# Homo sapiens MRPL35, Large ribosomal subunit protein bL35m

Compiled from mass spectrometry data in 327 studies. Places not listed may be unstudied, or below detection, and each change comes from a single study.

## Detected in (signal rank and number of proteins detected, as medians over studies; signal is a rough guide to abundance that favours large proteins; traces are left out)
OV231 cells	no. 890 of 7200 (1 study)
induced hepatocytes	no. 1100 of 5900 (1 study)
PEO1 cells	no. 1400 of 6300 (1 study)
OV81.2 cells	no. 1700 of 7200 (1 study)
H460 cells	no. 1700 of 6500 (1 study)
Flp-In T-REx 293 cells	no. 2200 of 8300 (1 study)
N/TERT-1 keratinocytes	no. 2100 of 6900 (1 study)
LNCaP cells	no. 2300 of 6600 (3 studies, 2200 to 3100)
OVCAR-3 cells	no. 2700 of 8700 (2 studies, 1200 to 4300)
neurons	no. 2200 of 5800 (1 study)
double-positive cells	no. 2300 of 5800 (1 study)
LS174T cells	no. 2400 of 6000 (1 study)
BE(2)-C cells	no. 2700 of 7400 (1 study)
VL-17A cells	no. 2500 of 6100 (1 study)
KM12 cells	no. 2400 of 5500 (2 studies, 1800 to 2900)
fibroblasts (Homo sapiens with Human betaherpesvirus 5)	no. 2700 of 6900 (1 study)
KM12C cells	no. 2700 of 6800 (1 study)
iPSC-derived macrophages	no. 3200 of 9100 (1 study)
neural progenitor cells	no. 2800 of 6700 (2 studies, 2200 to 3300)
EGI-1 cells	no. 2600 of 5800 (1 study)
PSN1 cells	no. 3300 of 8900 (1 study)
breast tumor	no. 2400 of 4600 (1 study)
RKO cells	no. 2900 of 6600 (2 studies, 2800 to 3000)
RH36 cells	no. 2300 of 4300 (1 study)
heart	no. 2300 of 4200 (1 study)
prostate cancer cells	no. 3300 of 8400 (2 studies, 2400 to 4200)
embryoid bodies	no. 3500 of 9500 (1 study)
BLM cells	no. 3200 of 7700 (1 study)
jejunal enteroids	no. 3000 of 6700 (1 study)
NCI-H2030 cells	no. 2900 of 6200 (1 study)
MD55A3 cells	no. 3300 of 7700 (1 study)
neural stem cells	no. 3400 of 8400 (2 studies, 3200 to 3700)
22Rv1 cells	no. 3100 of 6700 (3 studies, 2600 to 4700)
MM.1S cells	no. 3100 of 6900 (4 studies, 2900 to 5000)
Huh7 cells (Homo sapiens with Severe acute respiratory syndrome coronavirus 2)	no. 2500 of 4200 (1 study)
MEG-01 cells	no. 3300 of 7400 (1 study)
NCI-H660 cells	no. 3700 of 9500 (1 study)
prostate cancer organoids	no. 3200 of 7100 (1 study)
HepG2 cells	no. 3400 of 7700 (13 studies, middle half 2600 to 3800)
pancreatic cancer cells	no. 3000 of 5900 (2 studies, 2600 to 3400)
Panc-1 cells	no. 3300 of 7200 (4 studies, 2900 to 3700)
rectal cancer	no. 2500 of 4000 (1 study)
Calu-3 cells	no. 3400 of 7400 (2 studies, 3200 to 3600)
patient-derived tumoroids	no. 3300 of 6600 (1 study)
HSMM-C3 cells	no. 2600 of 4100 (1 study)
glioma stem cells	no. 3400 of 7000 (1 study)
low-grade serous ovarian carcinoma cell lines	no. 3000 of 5500 (1 study)
jejunal enterocytes	no. 3200 of 6200 (1 study)
proximal tubular epithelial cells	no. 3300 of 6400 (1 study)
A375 cells	no. 3700 of 8100 (3 studies, 3500 to 4700)
aortic endothelial cells	no. 3800 of 8600 (1 study)
valve interstitial cells	no. 3600 of 7600 (1 study)
HEK293 cells	no. 3500 of 7200 (22 studies, middle half 3100 to 4100)
T2 cells	no. 2800 of 4700 (1 study)
SH-SY5Y cells	no. 3600 of 7500 (9 studies, middle half 2800 to 4500)
lung endothelial cells	no. 3800 of 8500 (1 study)
EA.hy926 cells	no. 3700 of 7900 (2 studies, 3000 to 4300)
induced pluripotent stem cells	no. 3700 of 7800 (6 studies, 880 to 4700)
induced neurons	no. 3700 of 7600 (3 studies, 3100 to 5300)
Calu-3 cells (Homo sapiens with Severe acute respiratory syndrome coronavirus 2)	no. 3600 of 7500 (2 studies, 3500 to 3800)
A549 cells (Homo sapiens with Simian adenovirus Y25 with Severe acute respiratory syndrome coronavirus 2)	no. 3400 of 6400 (1 study)
HL-60 cells	no. 3200 of 5800 (2 studies, 2400 to 4000)
HFFF-TERT fibroblasts (Homo sapiens with Human betaherpesvirus 5)	no. 3300 of 6200 (1 study)
SK-MEL-2 cells	no. 3400 of 6600 (1 study)
Merkel cell carcinoma xenograft tumor (Homo sapiens with Mus musculus)	no. 4400 of 11000 (1 study)
SK-MEL-147 cells	no. 3800 of 8000 (1 study)
dermal microvascular endothelial cells	no. 3400 of 6500 (1 study)
RC-K8 cells	no. 3800 of 7800 (1 study)
Hs 578T cells	no. 3200 of 5500 (1 study)
SK-N-SH cells (Homo sapiens with Severe acute respiratory syndrome coronavirus 2)	no. 2900 of 4600 (1 study)
U2OS cells	no. 3700 of 7600 (7 studies, 2600 to 6100)
kidney endothelial cells	no. 4000 of 8500 (1 study)
KM12SM cells	no. 3500 of 6700 (1 study)
JeKo-1 cells	no. 3200 of 5500 (1 study)
telencephalic organoids	no. 3300 of 5900 (1 study)
SW1463 cells	no. 4000 of 8600 (1 study)
MCF7 cells	no. 3700 of 7000 (12 studies, middle half 3200 to 4200)
THP-1 macrophages	no. 3300 of 5500 (3 studies, 3100 to 3800)
MCF7 and T47D cells	no. 3800 of 7400 (1 study)
AGS cells	no. 3200 of 5300 (3 studies, 2900 to 3600)
differentiated neural progenitor cells	no. 3400 of 5900 (1 study)
Huh7 cells	no. 3800 of 7400 (7 studies, 2300 to 6200)
LS180 cells	no. 4600 of 11000 (1 study)
blastocyst	no. 3400 of 5800 (1 study)
MIA PaCa-2 cells	no. 3500 of 6100 (5 studies, 2800 to 4100)
H1299 cells	no. 3900 of 7500 (2 studies, 3600 to 4200)
HCT116 cells	no. 3600 of 6700 (14 studies, middle half 3200 to 4100)
left ventricle	no. 3500 of 6100 (2 studies, 3200 to 3700)
bone marrow plasma cells	no. 3100 of 4900 (2 studies, 2400 to 3900)
skin tumor	no. 3600 of 6500 (1 study)
PC-3 cells	no. 3900 of 7600 (3 studies, 3700 to 4700)
RD cells	no. 3900 of 7700 (2 studies, 2400 to 5400)
brain endothelial cells	no. 4200 of 8500 (1 study)
H441 cells	no. 4000 of 7700 (2 studies, 3500 to 4400)
A549 cells (Homo sapiens with Influenza A virus)	no. 4200 of 8800 (2 studies, 2700 to 5800)
CD4+ T cells	no. 4000 of 7700 (2 studies, 2700 to 5300)
skin fibroblasts	no. 3900 of 7300 (2 studies, 3700 to 4100)
Caco-2 cells (Homo sapiens with Severe acute respiratory syndrome coronavirus 2)	no. 3900 of 7400 (1 study)
LP-1 cells	no. 4100 of 8100 (1 study)
lymphoma cell lines	no. 4400 of 9100 (1 study)
mobilized peripheral blood CD34+ cells	no. 4200 of 8300 (1 study)
Caco-2 cells	no. 4000 of 7400 (1 study)
liver sinusoidal endothelial cells	no. 3800 of 6800 (1 study)
MCF10A cells	no. 4000 of 7300 (4 studies, 1900 to 5900)
liver endothelial cells	no. 4300 of 8400 (1 study)
WM239A cells	no. 4000 of 7200 (1 study)
MDA-MB-231 cells	no. 4000 of 7000 (9 studies, middle half 3600 to 4100)
gastric cancer cell lines	no. 4100 of 7500 (1 study)
HEK293T cells	no. 4000 of 7300 (15 studies, middle half 3100 to 4300)
NCI-H1975 cells	no. 4200 of 7900 (1 study)
K562 cells	no. 4000 of 7000 (11 studies, middle half 3300 to 4600)
SK-N-BE(2) cells	no. 3700 of 6000 (1 study)
A549 cells	no. 4100 of 7300 (15 studies, middle half 3400 to 4300)
iPSC-derived cardiomyocytes	no. 5100 of 11000 (1 study)
leukemic stem/progenitor cells	no. 4300 of 7800 (1 study)
Hep3B2.1-7 cells	no. 3900 of 6600 (1 study)
UM-UC-3 cells	no. 3500 of 5200 (1 study)
endothelial colony forming cells	no. 4400 of 8300 (1 study)
enteroids	no. 3900 of 6300 (1 study)
U937 cells	no. 4200 of 7300 (1 study)
cancer cell lines	no. 4200 of 7300 (1 study)
anterior lens capsule	no. 3600 of 5500 (1 study)
SW480 cells	no. 4000 of 6700 (6 studies, 3400 to 5800)
LM2 cells	no. 4100 of 7100 (1 study)
right atrium	no. 3600 of 5200 (2 studies, 3400 to 3700)
HEK293 Flp-In cells	no. 4500 of 8400 (1 study)
intestinal organoid monolayers (Homo sapiens with microbial community)	no. 3900 of 6300 (1 study)
SW1990 cells	no. 4100 of 7000 (1 study)
AML cells	no. 3900 of 6300 (2 studies, 3800 to 4100)
cardiac endothelial cells	no. 4600 of 8400 (1 study)
fibroblasts	no. 4200 of 7200 (2 studies, 3200 to 5200)
iPSC-derived microglia	no. 4000 of 6500 (1 study)
SNU-C5 cells	no. 4500 of 8000 (1 study)
SNU-C5 cells (Homo sapiens with Escherichia coli)	no. 4800 of 9100 (1 study)
SUM159PT cells	no. 4000 of 6400 (3 studies, 2500 to 4500)
cultured cancer cells	no. 4600 of 8300 (1 study)
HAP1 cells	no. 4400 of 7600 (5 studies, 3700 to 5100)
OPM-2 cells	no. 4500 of 8100 (1 study)
umbilical vein endothelial cells	no. 4000 of 6200 (2 studies, 3500 to 4400)
HT-29 cells	no. 4600 of 8300 (4 studies, 760 to 5000)
HCT-15 cells	no. 3900 of 5900 (2 studies, 3700 to 4000)
iPSC-derived neuronal cells	no. 4400 of 7600 (1 study)
HUVEC	no. 4400 of 7500 (2 studies, 4200 to 4600)
THP-1 cells	no. 4000 of 6200 (3 studies)
T47D cells	no. 4100 of 6400 (2 studies, 4000 to 4100)
Flp-In 293 cells	no. 4500 of 7700 (1 study)
blood outgrowth endothelial cells	no. 4700 of 8300 (1 study)
tumor pericytes	no. 3800 of 5600 (1 study)
T-ALL cells	no. 4500 of 7500 (1 study)
BT-474 cells	no. 4600 of 8000 (2 studies, 4100 to 5200)
ovarian clear cell carcinoma cells	no. 4100 of 6100 (1 study)
GSC456 glioblastoma stem cells	no. 4400 of 7000 (1 study)
A549-hACE2 cells	no. 4300 of 6700 (1 study)
breast	no. 4000 of 5900 (1 study)
trophectoderm-like cells	no. 4900 of 8600 (1 study)
HCCLM3 cells	no. 4000 of 5800 (1 study)
jejunal mucosa	no. 4200 of 6400 (1 study)
LS1034 cells	no. 4700 of 7900 (1 study)
A673 cells	no. 4200 of 6300 (1 study)
SW620 cells	no. 4400 of 6800 (3 studies, 3300 to 4800)
A549-hACE2 cells (Homo sapiens with Severe acute respiratory syndrome coronavirus 2)	no. 4300 of 6700 (1 study)
A431 cells	no. 4700 of 8000 (2 studies, 4100 to 5400)
Jurkat cells	no. 4500 of 7100 (4 studies, 3300 to 5200)
DAOY cells	no. 4500 of 7000 (1 study)
NCI-H292 cells	no. 4100 of 6000 (1 study)
T-REx-293 cells	no. 5100 of 8900 (1 study)
colorectal cancer organoids	no. 4300 of 6400 (1 study)
LPS141 cells	no. 4400 of 6600 (1 study)
TEX cells	no. 4500 of 6800 (1 study)
GP2d cells	no. 4300 of 6200 (1 study)
microglia	no. 4700 of 7200 (1 study)
A549-ACE2 cells	no. 4400 of 6300 (1 study)
DLD-1 cells	no. 5300 of 9300 (2 studies, 4500 to 6100)
embryonic stem cells	no. 5300 of 9300 (2 studies, 4800 to 5800)
urothelial cells	no. 4800 of 7500 (1 study)
A549-ACE2 cells (Homo sapiens with Severe acute respiratory syndrome coronavirus 2)	no. 4400 of 6300 (1 study)
urothelial cells (Homo sapiens with BK polyomavirus)	no. 4800 of 7500 (1 study)
pancreatic islets	no. 4700 of 6900 (1 study)
iPSC-derived neural cells	no. 5100 of 8300 (1 study)
BT-549 cells	no. 4800 of 7200 (2 studies, 4400 to 5200)
kidney tubular epithelial cells	no. 5600 of 9200 (1 study)
cholangiocytes	no. 5000 of 7500 (1 study)
NCI-H929 cells	no. 5400 of 8500 (1 study)
MDA-MB-468 cells	no. 6200 of 11000 (1 study)
A-498 cells	no. 5100 of 7400 (1 study)
JJN-3 cells	no. 5500 of 8400 (1 study)
colon organoids	no. 5200 of 7500 (1 study)
ARPE-19 cells	no. 5500 of 8300 (1 study)
ovarian tumor	no. 5700 of 8900 (1 study)
colorectal tumor	no. 6000 of 10000 (1 study)
foreskin fibroblasts	no. 5700 of 8800 (1 study)
HT-1080 cells	no. 5700 of 8900 (1 study)
medulloblastoma	no. 5700 of 8200 (1 study)
medulloblastoma tumor	no. 5800 of 8300 (1 study)
1321N1 cells	no. 7200 of 11000 (1 study)
SK-MEL-28 cells	no. 7500 of 11000 (1 study)

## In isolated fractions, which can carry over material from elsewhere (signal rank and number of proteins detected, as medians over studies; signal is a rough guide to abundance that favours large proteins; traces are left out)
U2OS cells, mitochondria-enriched membranes	no. 900 of 3900 (1 study)
HEK293 cells, mitochondria	no. 1200 of 7000 (2 studies)
HEK293T cells, mitochondria	no. 780 of 2700 (1 study)

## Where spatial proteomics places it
mitochondrion	U2OS cells, MRC-5 cells, SGBS adipocytes, THP-1 cells, A549 cells

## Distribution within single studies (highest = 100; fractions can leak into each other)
CAL-33 cells 100, HEK293T cells 62, SK-N-AS cells 50, Jurkat cells 35
HepG2 cells 100, HuH-1 cells 80, PLC/PRF/5 cells 61, HuH-6 cells 58, down to SNU-387 cells 25
BLM cells 100, SK-MEL-147 cells 74, NCI-H2030 cells 73, A431 cells 64, down to Jurkat cells 39
HepG2 cells 100, HuH-1 cells 80, PLC/PRF/5 cells 61, Huh-6 cells 58, down to PH5CH-LTm cells 16
fractions of MDA-MB-231 cells: motile vesicles 100, blebbisomes 84, small extracellular vesicles 29

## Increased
gemcitabine (20 nM, 24 h) vs untreated, in human A375 melanoma cells: 1.5x (n=3)
EBV infection (4 days) vs uninfected, in primary B cells isolated from human peripheral blood and cultured: 1.7x (n=3)
EBV infection (7 days) vs uninfected, in primary B cells isolated from human peripheral blood and cultured: 1.8x (n=3)
EBV infection (14 days) vs uninfected, in primary B cells isolated from human peripheral blood and cultured: 1.7x (n=3)
EBV infection (28 days) vs uninfected, in primary B cells isolated from human peripheral blood and cultured: 1.7x (n=3)
cortical organoids (BrainPhys medium) vs undifferentiated iPSCs, in 10-week cortical organoids differentiated from human induced pluripotent stem cells vs human induced pluripotent stem cells (UCLiOO017-A-1 line): quantified only in BrainPhys organoid (n=3)
rosiglitazone vs solvent control, in adipocytes differentiated in culture from stromal vascular fraction cells of human subcutaneous adipose tissue: 1.9x (n=7)
BRG1 knockout after 8 months vs early time point, in human HCT116 colorectal cancer cells: 1.4x (n=2)
Inflachromene (5 days) vs untreated, in proliferative early-passage human IMR90 lung fibroblasts: 1.5x (n=3)
iPSC 201B7 vs parental dermal fibroblasts, in human induced pluripotent stem cells 201B7 vs human dermal fibroblasts HDF1388 in culture: 3.3x (n=3)
LNCaP prostate cancer cells vs benign RWPE-1 cells, both in MEM, in human LNCaP prostate cancer cells vs human RWPE-1 benign prostate epithelial cells: 1.8x (n=3)
compound T (48 h) vs DMSO, in human LNCaP cells: 1.5x (n=3)
hypoxia (1% O2) vs normoxia, in mitochondria isolated from human MCF-7 cells: 2.7x
WEHI-092 (6 h) vs DMSO, in human MDA-MB-231 breast cancer cells: 1.5x (n=5)
dexamethasone plus spironolactone 10 µM vs solvent control, in human MM1.S multiple myeloma cells: 1.7x (n=4)
E14 (1 µM, 18 h) vs DMSO, in human MM.1S multiple myeloma cells: 1.9x (n=4)
day 59 duct-like organoids vs day 13 pancreatic progenitors, in pancreatic cells differentiated in vitro from human embryonic stem cell line HUES8: 1.3x (n=3)
500 nM brequinar (7 days) vs DMSO, in human PaTu-8902 pancreatic cancer cells: 1.4x (n=3)
FT671 vs DMSO, undifferentiated, in human SH-SY5Y neuroblastoma cells: 2.1x (n=3)
MVA infection with cytosine arabinoside (12 h) vs mock-infected (12 h), in PMA-differentiated human THP-1 macrophages: 1.3x (n=2)

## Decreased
LPS (24 h) vs untreated, in differentiated polarized monolayers of human ARPE-19 cells: 2.9x (n=3)
osteogenic induction for 14 days vs growth medium (day 0), mock control cells, in human ASC/TERT1 adipose-derived mesenchymal stem cells carrying an empty vector: 3.4x (n=3)
osteogenic induction for 14 days vs growth medium (day 0), control shRNA cells, in human ASC/TERT1 adipose-derived mesenchymal stem cells carrying a control shRNA vector: 2x (n=3)
alpha variant SARS-CoV-2 (7 days) vs not infected, in human Calu-3 lung adenocarcinoma cells: 1.3x (n=3)
IMT1 (24 h) vs untreated, in cultured human cancer cells: 2.1x (n=5)
IMT1 (48 h) vs untreated, in cultured human cancer cells: 2.8x (n=5)
IMT1 (96 h) vs untreated, in cultured human cancer cells: 3.4x (n=5)
day 120 vs day 0 of differentiation, in human cerebral organoids derived from stem cells: 1.7x (n=4)
doxycycline-induced EWSR1-ERG knockdown vs untreated, in human EW-3 Ewing sarcoma cells with doxycycline-inducible EWSR1-ERG shRNA: 1.6x (n=3)
GTPBP8 knockout vs wild type, in mitochondria isolated from human HEK293 cells: 1.6x (n=3)
MFN2 knockout vs wild type, in human HEK293 cells: 1.6x (n=5)
COX6B1 knockout vs wild type, in human HEK293 cells: 1.6x (n=3)
doxycycline-induced SPG7 E409Q vs uninduced (DMSO), in human HEK cells with inducible His-tagged SPG7: 1.6x (n=5)
HBO1 overexpression vs empty vector, in human HEK293T cells: quantified only in vector control (n=3)
chronic heat stress 39 °C for 4 days vs 37 °C, Hsp90α knockout, in human HEK293T cells: 1.8x (n=3)
hydrogen peroxide (2 h, lysed 24 h later) vs untreated, in proliferative early-passage human IMR90 lung fibroblasts: 1.5x (n=3)
day 4 of differentiation vs day 0 iPSCs, in human Ff-I01 iPSCs differentiated into hepatocyte-like cells in 2D culture: 1.9x (n=2)
apical-out suspension culture vs Matrigel culture, both in differentiation medium for 6 days, in human jejunal enteroids derived from adult stem cells: 3.3x (n=4)
TGF-β1 (10 days) vs untreated, in human MCF10A cells: 1.4x (n=2)
long-term estrogen deprivation vs parental regular medium, in human MCF7 breast cancer cells: 1.6x (n=3)
TR-57 (150 nM, 48 h) vs DMSO vehicle, in human MDA-MB-231 triple-negative breast cancer cells: quantified only in DMSO control (n=11)
EZH2 inhibitor vs DMSO, in human OCI-Ly18 diffuse large B cell lymphoma cells: 1.9x (n=4)
sotorasib plus JWJ-01-306 vs sotorasib alone (5 days), in human pancreatic ductal adenocarcinoma cells: 1.5x (n=3)
10 µM TBBPA vs DMSO (8 days), in in vitro differentiated human SGBS adipocytes: 2x (n=4)
DOT1L inhibitor plus EZH2 inhibitor vs DMSO, in human SU-DHL-6 diffuse large B cell lymphoma cells: 1.7x (n=4)
temozolomide for 6 days vs untreated, in human U251 glioblastoma cells under continuous temozolomide treatment: 1.8x (n=5)
temozolomide for 10 days vs untreated, in human U251 glioblastoma cells under continuous temozolomide treatment: 1.6x (n=5)

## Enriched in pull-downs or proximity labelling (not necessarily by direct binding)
H1.2 pull-down vs empty beads, in Strep-Tactin pull-downs from human HEK293T cell lysate: 170x (n=3)
H1.2 pull-down vs beads only, in Strep-tag pull-downs from human HEK293T cell lysate with recombinant H1.2 bait vs Strep-tag pull-downs from human HEK293T cell lysate with no bait protein: 19x (n=3)
Flag-YTHDC1 pull-down vs empty vector pull-down, in anti-FLAG pull-downs from human HEK293T cells: quantified only in YTHDC1 WT (n=3)
AFG3L2-His pull-down vs cells without His-tagged bait, in anti-His pull-downs from human HEK293T Flp-In T-REx cells after DSP cross-linking and digitonin lysis: 2.6x (n=4)

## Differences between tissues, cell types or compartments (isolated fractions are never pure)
membrane/organelle fraction vs cytosol, resting cells, in Homo sapiens CD4+ T cells: 5.7x higher (n=3)
HCT116 vs HCT15 cells, both with BSA vehicle, in Homo sapiens: 1.6x higher (n=6)
HepG2 cells vs PH5CH hepatocytes, in Homo sapiens: 2.4x higher (n=3)
MoVes vs small EVs, in extracellular vesicles from human MDA-MB-231 breast cancer cells: 3.5x higher (n=3)
nucleus vs whole cell input, in human neural stem cells: 1.5x lower (n=4)
nucleus vs cytosol, in human neural stem cells: 1.8x lower (n=4)
hSYN1::dTomato+ neurons vs SOX2::EGFP+ progenitors at day 40, in Homo sapiens: 1.8x higher (n=3)